dnaX – DNA polymerase III subunit gamma/tau, Pseudomonas aeruginosa [Q9I3I1]

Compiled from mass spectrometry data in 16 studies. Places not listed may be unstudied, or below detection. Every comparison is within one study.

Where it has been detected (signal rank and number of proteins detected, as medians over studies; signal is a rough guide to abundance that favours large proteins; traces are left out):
- cultured cells (Pseudomonas aeruginosa with Pseudomonas phage WCHPA-P1)  #460 of 3400 (1 study)
- cultured cells (Pseudomonas aeruginosa with Pseudomonas phage phiKZ)  #870 of 3000 (2 studies, 590 to 1100)
- cultured cells  #960 of 2800 (13 studies, middle half 610 to 1400)
- intracellular in epithelial cells (Pseudomonas aeruginosa with Homo sapiens)  #1500 of 4200 (1 study)

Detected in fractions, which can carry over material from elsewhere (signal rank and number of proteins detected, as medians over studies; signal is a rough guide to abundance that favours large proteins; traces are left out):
- cultured cells, extracellular vesicles  #260 of 1800 (1 study)
- cultured cells, polyphosphate granule-enriched pellet  #220 of 720 (1 study)

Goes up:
- nutrient-replete growth vs 48 h nitrogen starvation — Pseudomonas aeruginosa UCBPP-PA14 cells in MOPS minimal medium — 3.3x (n=4)